## Os04g0311400 protein (Os04g0311400), Oryza sativa

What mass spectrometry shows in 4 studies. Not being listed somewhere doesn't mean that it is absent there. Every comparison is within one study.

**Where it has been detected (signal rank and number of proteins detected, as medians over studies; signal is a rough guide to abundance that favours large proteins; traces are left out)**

- shoot; no. 1400 of 4300 (1 study)
- shoot (Oryza sativa with Rhizoctonia solani); no. 1500 of 4300 (1 study)
- seedling; no. 1900 of 4200 (1 study)
- leaf; no. 2800 of 6800 (2 studies, 2100 to 3400)

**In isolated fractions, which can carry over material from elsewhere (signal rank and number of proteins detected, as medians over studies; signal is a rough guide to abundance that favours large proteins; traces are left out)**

- shoot, extracellular vesicles; no. 880 of 3900 (1 study)